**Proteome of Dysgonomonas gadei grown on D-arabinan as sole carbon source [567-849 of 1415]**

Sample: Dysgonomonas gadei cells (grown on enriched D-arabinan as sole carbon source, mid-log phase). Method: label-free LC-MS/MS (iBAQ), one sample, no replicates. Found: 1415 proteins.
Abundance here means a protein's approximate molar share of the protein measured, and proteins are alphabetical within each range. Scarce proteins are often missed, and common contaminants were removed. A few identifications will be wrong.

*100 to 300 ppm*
argR – Arginine repressor
dapA – 4-hydroxy-tetrahydrodipicolinate synthase
gpsA – Glycerol-3-phosphate dehydrogenase
HMPREF9455_00059 – AMP-binding domain-containing protein
HMPREF9455_00163 – Metallo-beta-lactamase domain-containing protein
HMPREF9455_00204 – S4 RNA-binding domain-containing protein
HMPREF9455_00238 – Uncharacterized protein
HMPREF9455_00530 – VOC domain-containing protein
HMPREF9455_00550 – Bacteroidetes PKD-like domain-containing protein
HMPREF9455_00551 – Receptor L-domain domain-containing protein
HMPREF9455_00683 – LAO/AO transport system ATPase
HMPREF9455_00751 – Thioredoxin
HMPREF9455_00864 – Uncharacterized protein
HMPREF9455_00882 – Glutamate dehydrogenase
HMPREF9455_00972 – DUF6891 domain-containing protein
HMPREF9455_00990 – Glutamate synthase, NADH/NADPH, small subunit
HMPREF9455_01008 – TPP_enzyme_C domain-containing protein
HMPREF9455_01055 – Aamy domain-containing protein
HMPREF9455_01070 – NADH dehydrogenase subunit E
HMPREF9455_01091 – Alpha/beta hydrolase
HMPREF9455_01115 – Peptidoglycan hydrolase
HMPREF9455_01191 – Sigma-54 factor interaction domain-containing protein
HMPREF9455_01206 – Nitroreductase domain-containing protein
HMPREF9455_01212 – Uracil phosphoribosyltransferase
HMPREF9455_01272 – 1,4-alpha-glucan branching enzyme
HMPREF9455_01317 – ABC transporter domain-containing protein
HMPREF9455_01344 – Lipocalin-like domain-containing protein
HMPREF9455_01444 – Signal peptidase I
HMPREF9455_01452 – Sialate O-acetylesterase domain-containing protein
HMPREF9455_01803 – RCK C-terminal domain-containing protein
HMPREF9455_01980 – Sua5/YciO/YrdC/YwlC family protein
HMPREF9455_02000 – N-acetyltransferase domain-containing protein
HMPREF9455_02066 – SusE domain-containing protein
HMPREF9455_02106 – Prephenate/arogenate dehydrogenase domain-containing protein
HMPREF9455_02139 – ABC transporter domain-containing protein
HMPREF9455_02381 – Nucleotidyl transferase domain-containing protein
HMPREF9455_02582 – Stress-response A/B barrel domain-containing protein
HMPREF9455_02612 – Outer membrane efflux protein
HMPREF9455_02622 – TIGR00153 family protein
HMPREF9455_02635 – O-acetylhomoserine sulfhydrylase
HMPREF9455_02739 – Flavodoxin_2 domain-containing protein
HMPREF9455_02774 – Glutamine amidotransferase type-2 domain-containing protein
HMPREF9455_02814 – OMP_b-brl_2 domain-containing protein
HMPREF9455_02873 – DUF4290 domain-containing protein
HMPREF9455_02960 – Organic hydroperoxide resistance protein
HMPREF9455_02986 – Cytokinin riboside 5-monophosphate phosphoribohydrolase
HMPREF9455_03152 – OMP_b-brl_2 domain-containing protein
HMPREF9455_03153 – Purine nucleoside phosphorylase
HMPREF9455_03199 – LEA_2 domain-containing protein
HMPREF9455_03215 – Glyco_trans_2-like domain-containing protein
HMPREF9455_03266 – PhoH domain-containing protein
HMPREF9455_03282 – Dihydroorotase
HMPREF9455_03304 – TIGR00255 family protein
HMPREF9455_03358 – Glycoside hydrolase family 125 protein
HMPREF9455_03472 – DEAD-box ATP-dependent RNA helicase RhpA
HMPREF9455_03584 – NTP_transferase domain-containing protein
HMPREF9455_03667 – TGc domain-containing protein
HMPREF9455_03746 – 2-dehydro-3-deoxyphosphogluconate aldolase/4-hydroxy-2-oxoglutarate aldolase
HMPREF9455_03770 – CARD domain-containing protein
HMPREF9455_03792 – Methylenetetrahydrofolate reductase
HMPREF9455_03793 – Zinc metalloprotease
HMPREF9455_03809 – Nucleoside diphosphate kinase
HMPREF9455_03944 – Peptidase_M3 domain-containing protein
HMPREF9455_03951 – AMP_N domain-containing protein
leuS – Leucine--tRNA ligase
map – Methionine aminopeptidase
menB – 1,4-dihydroxy-2-naphthoyl-CoA synthase
mltG – Endolytic murein transglycosylase
murA – UDP-N-acetylglucosamine 1-carboxyvinyltransferase
nnrE – Multifunctional fusion protein
nuoA – NADH-quinone oxidoreductase subunit A
panB – 3-methyl-2-oxobutanoate hydroxymethyltransferase
proC – Pyrroline-5-carboxylate reductase
pyrH – Uridylate kinase
thyA – Thymidylate synthase
topA – DNA topoisomerase 1

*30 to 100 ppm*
argH – Argininosuccinate lyase
aroA – 3-phosphoshikimate 1-carboxyvinyltransferase
aroC – Chorismate synthase
aroQ – 3-dehydroquinate dehydratase
cmk – Cytidylate kinase
dnaX – DNA polymerase III subunit gamma/tau
dxr – 1-deoxy-D-xylulose 5-phosphate reductoisomerase
dxs – 1-deoxy-D-xylulose-5-phosphate synthase
fmt – Methionyl-tRNA formyltransferase
gltX – Glutamate--tRNA ligase
gmhA – Phosphoheptose isomerase
hisB – Histidine biosynthesis bifunctional protein HisB
hisD – Histidinol dehydrogenase
HMPREF9455_00030 – Ribulose-phosphate 3-epimerase
HMPREF9455_00056 – ABC transporter domain-containing protein
HMPREF9455_00061 – Acetyltransferase
HMPREF9455_00079 – DNA topoisomerase (ATP-hydrolyzing)
HMPREF9455_00101 – Imidazole glycerol-phosphate synthase
HMPREF9455_00103 – ABC transporter domain-containing protein
HMPREF9455_00136 – Small-conductance mechanosensitive channel
HMPREF9455_00152 – Pyruvate carboxyltransferase domain-containing protein
HMPREF9455_00159 – 3-dehydroquinate synthase
HMPREF9455_00160 – VOC domain-containing protein
HMPREF9455_00168 – GFO_IDH_MocA domain-containing protein
HMPREF9455_00198 – Glycosyl transferase family 1 domain-containing protein
HMPREF9455_00202 – dTDP-4-dehydrorhamnose reductase
HMPREF9455_00216 – CinA-like protein
HMPREF9455_00244 – Carbonic anhydrase
HMPREF9455_00248 – Dihydrolipoamide acetyltransferase component of pyruvate dehydrogenase complex
HMPREF9455_00250 – Dihydrolipoyl dehydrogenase
HMPREF9455_00262 – ACT domain-containing protein
HMPREF9455_00344 – DUF4249 domain-containing protein
HMPREF9455_00345 – Nitroreductase domain-containing protein
HMPREF9455_00395 – GFO_IDH_MocA domain-containing protein
HMPREF9455_00468 – Lipoprotein SmpA/OmlA domain-containing protein
HMPREF9455_00522 – DUF2326 domain-containing protein
HMPREF9455_00718 – Putative carbohydrate metabolism domain-containing protein
HMPREF9455_00833 – AAA_15 domain-containing protein
HMPREF9455_00860 – UDG domain-containing protein
HMPREF9455_00881 – Serine acetyltransferase
HMPREF9455_00886 – PspC domain-containing protein
HMPREF9455_00930 – Uncharacterized protein
HMPREF9455_00954 – Dehydrogenase
HMPREF9455_00962 – Uncharacterized protein
HMPREF9455_00969 – Uncharacterized protein
HMPREF9455_00991 – Glutamine amidotransferase type-2 domain-containing protein
HMPREF9455_00992 – Flavin_Reduct domain-containing protein
HMPREF9455_01035 – Citrate synthase
HMPREF9455_01046 – Methionine synthase
HMPREF9455_01053 – HTH lacI-type domain-containing protein
HMPREF9455_01071 – NADH-quinone oxidoreductase subunit F
HMPREF9455_01134 – GTP cyclohydrolase 1 type 2 homolog
HMPREF9455_01159 – Cupin_2 domain-containing protein
HMPREF9455_01166 – GTP-binding protein TypA/BipA
HMPREF9455_01171 – DUF4251 domain-containing protein
HMPREF9455_01183 – Arabinan endo-1,5-alpha-L-arabinosidase
HMPREF9455_01186 – AMP nucleosidase
HMPREF9455_01205 – PS_pyruv_trans domain-containing protein
HMPREF9455_01217 – DSBA domain-containing protein
HMPREF9455_01243 – Nitroreductase domain-containing protein
HMPREF9455_01302 – Nudix hydrolase domain-containing protein
HMPREF9455_01348 – NAD(P)-bd_dom domain-containing protein
HMPREF9455_01351 – DUF3298 domain-containing protein
HMPREF9455_01423 – Alpha-1,6-mannanase
HMPREF9455_01469 – Glutamate formiminotransferase
HMPREF9455_01472 – FTCD_C domain-containing protein
HMPREF9455_01474 – Beta-galactosidase
HMPREF9455_01509 – GFO_IDH_MocA domain-containing protein
HMPREF9455_01512 – Thioredoxin domain-containing protein
HMPREF9455_01788 – TerB domain-containing protein
HMPREF9455_01794 – Outer membrane protein
HMPREF9455_01806 – DUF4139 domain-containing protein
HMPREF9455_01822 – Exodeoxyribonuclease III
HMPREF9455_01887 – HTH araC/xylS-type domain-containing protein
HMPREF9455_01896 – Precorrin-4 C11-methyltransferase
HMPREF9455_01898 – Precorrin-3B C17-methyltransferase
HMPREF9455_01909 – DUF4954 domain-containing protein
HMPREF9455_01911 – 6-phosphogluconolactonase
HMPREF9455_01933 – STAS domain-containing protein
HMPREF9455_01963 – Corrinoid adenosyltransferase
HMPREF9455_01973 – AMP-binding domain-containing protein
HMPREF9455_01976 – SUFU domain-containing protein
HMPREF9455_01978 – Hydrolase
HMPREF9455_01989 – Outer membrane protein beta-barrel domain-containing protein
HMPREF9455_01995 – Peptidase S9 prolyl oligopeptidase catalytic domain-containing protein
HMPREF9455_01997 – PDZ domain-containing protein
HMPREF9455_02032 – Cytochrome d ubiquinol oxidase, subunit II
HMPREF9455_02039 – Lipoprotein
HMPREF9455_02059 – HIT domain-containing protein
HMPREF9455_02063 – HlyD_D23 domain-containing protein
HMPREF9455_02068 – Lipoprotein
HMPREF9455_02078 – Cupin_2 domain-containing protein
HMPREF9455_02084 – Acetylornithine aminotransferase
HMPREF9455_02090 – N-acetyltransferase domain-containing protein
HMPREF9455_02105 – PINc domain-containing protein
HMPREF9455_02109 – DUF853 domain-containing protein
HMPREF9455_02116 – Probable ATP-binding protein YbiT
HMPREF9455_02140 – ABC transporter domain-containing protein
HMPREF9455_02143 – ABC transmembrane type-2 domain-containing protein
HMPREF9455_02198 – Acetyltransferase
HMPREF9455_02211 – PASTA domain-containing protein
HMPREF9455_02215 – Phospholipid/glycerol acyltransferase domain-containing protein
HMPREF9455_02220 – GHL10 domain-containing protein
HMPREF9455_02275 – GFO_IDH_MocA domain-containing protein
HMPREF9455_02297 – DUF4251 domain-containing protein
HMPREF9455_02300 – TonB_C domain-containing protein
HMPREF9455_02358 – RagB/SusD domain-containing protein
HMPREF9455_02380 – L-glutamate gamma-semialdehyde dehydrogenase
HMPREF9455_02384 – Outer membrane efflux protein
HMPREF9455_02523 – Glycosyl hydrolase family 88
HMPREF9455_02563 – Hypoxanthine phosphoribosyltransferase
HMPREF9455_02570 – CN hydrolase domain-containing protein
HMPREF9455_02583 – Uncharacterized protein
HMPREF9455_02610 – D-lactate dehydrogenase (cytochrome)
HMPREF9455_02626 – 6-phosphogluconate dehydrogenase
HMPREF9455_02636 – Phosphomethylpyrimidine kinase
HMPREF9455_02637 – Aminopyrimidine aminohydrolase
HMPREF9455_02738 – Abhydrolase_3 domain-containing protein
HMPREF9455_02747 – HTH marR-type domain-containing protein
HMPREF9455_02750 – HD domain-containing protein
HMPREF9455_02770 – Threonine synthase
HMPREF9455_02779 – Coenzyme A biosynthesis bifunctional protein CoaBC
HMPREF9455_02794 – tRNA threonylcarbamoyladenosine biosynthesis protein TsaE
HMPREF9455_02799 – HD_domain domain-containing protein
HMPREF9455_02800 – OMP_b-brl domain-containing protein
HMPREF9455_02805 – 6-carboxy-5,6,7,8-tetrahydropterin synthase
HMPREF9455_02824 – Aminotran_1_2 domain-containing protein
HMPREF9455_02832 – Fe/B12 periplasmic-binding domain-containing protein
HMPREF9455_02838 – Magnesium transporter MgtE
HMPREF9455_02853 – Glycosyl transferase family 1 domain-containing protein
HMPREF9455_02872 – PDZ domain-containing protein
HMPREF9455_02890 – DUF3806 domain-containing protein
HMPREF9455_02922 – Riboflavin synthase, alpha subunit
HMPREF9455_02924 – OMP_b-brl_2 domain-containing protein
HMPREF9455_02940 – ACT domain-containing protein
HMPREF9455_02984 – Thioredoxin domain-containing protein
HMPREF9455_03019 – Membrane protein 6-pyruvoyl-tetrahydropterin synthase-related domain-containing protein
HMPREF9455_03071 – RCK C-terminal domain-containing protein
HMPREF9455_03078 – Rhodanese domain-containing protein
HMPREF9455_03081 – HTH marR-type domain-containing protein
HMPREF9455_03089 – DUF5053 domain-containing protein
HMPREF9455_03091 – Lipoprotein
HMPREF9455_03113 – HTH cro/C1-type domain-containing protein
HMPREF9455_03189 – UvrABC system protein A
HMPREF9455_03197 – DUF3256 domain-containing protein
HMPREF9455_03207 – LysM domain-containing protein
HMPREF9455_03212 – HTH cro/C1-type domain-containing protein
HMPREF9455_03214 – NAD(P)-bd_dom domain-containing protein
HMPREF9455_03223 – Glyco_18 domain-containing protein
HMPREF9455_03245 – Glyoxylate reductase
HMPREF9455_03264 – Zeta_toxin domain-containing protein
HMPREF9455_03271 – Sua5/YciO/YrdC/YwlC family protein
HMPREF9455_03281 – Glycoside hydrolase family 125 protein
HMPREF9455_03303 – Glutaredoxin domain-containing protein
HMPREF9455_03326 – DUF4831 domain-containing protein
HMPREF9455_03350 – GFO_IDH_MocA domain-containing protein
HMPREF9455_03360 – Alpha-glucosidase
HMPREF9455_03367 – Beta-galactosidase
HMPREF9455_03386 – RNA methyltransferase, TrmH family, group 3
HMPREF9455_03387 – Endoribonuclease L-PSP
HMPREF9455_03471 – Peptidylprolyl isomerase
HMPREF9455_03486 – DUF87 domain-containing protein
HMPREF9455_03493 – Uncharacterized protein
HMPREF9455_03532 – Alpha-1,6-mannanase
HMPREF9455_03565 – HTH cro/C1-type domain-containing protein
HMPREF9455_03572 – TRAM domain-containing protein
HMPREF9455_03578 – Uncharacterized protein
HMPREF9455_03588 – ATPase_AAA_core domain-containing protein
HMPREF9455_03596 – Uncharacterized protein
HMPREF9455_03621 – ABC transporter domain-containing protein
HMPREF9455_03631 – Anthranilate synthase component 1
HMPREF9455_03655 – Hemolysin
HMPREF9455_03662 – Lipoprotein
HMPREF9455_03682 – HMA domain-containing protein
HMPREF9455_03750 – DUF4861 domain-containing protein
HMPREF9455_03758 – DUF5020 domain-containing protein
HMPREF9455_03790 – PSP1 C-terminal domain-containing protein
HMPREF9455_03840 – Glycosyl hydrolase family 43
HMPREF9455_03879 – Knr4/Smi1-like domain-containing protein
HMPREF9455_03904 – Glyco_trans_2-like domain-containing protein
HMPREF9455_03974 – 3-oxoacyl-[acyl-carrier-protein] reductase
HMPREF9455_03979 – HMA domain-containing protein
HMPREF9455_04051 – ATPase_AAA_core domain-containing protein
HMPREF9455_04077 – NfeD domain-containing protein
HMPREF9455_04097 – SPOR domain-containing protein
ispF – 2-C-methyl-D-erythritol 2,4-cyclodiphosphate synthase
kbl – 2-amino-3-ketobutyrate coenzyme A ligase
lepA – Elongation factor 4
ligA – DNA ligase
lolD – Lipoprotein-releasing system ATP-binding protein LolD
metAA – Homoserine O-acetyltransferase
msrA – Peptide methionine sulfoxide reductase MsrA
murD – UDP-N-acetylmuramoylalanine--D-glutamate ligase
murF – UDP-N-acetylmuramoyl-tripeptide--D-alanyl-D-alanine ligase
murI – Glutamate racemase
nadA – Quinolinate synthase A
nth – Endonuclease III
obg – GTPase Obg
psd – Phosphatidylserine decarboxylase proenzyme
purN – Phosphoribosylglycinamide formyltransferase
pyrD – Dihydroorotate dehydrogenase
queF – NADPH-dependent 7-cyano-7-deazaguanine reductase
rsmI – Ribosomal RNA small subunit methyltransferase I
speA – Biosynthetic arginine decarboxylase
surE – 5-nucleotidase SurE
thiL – Thiamine-monophosphate kinase
trpA – Tryptophan synthase alpha chain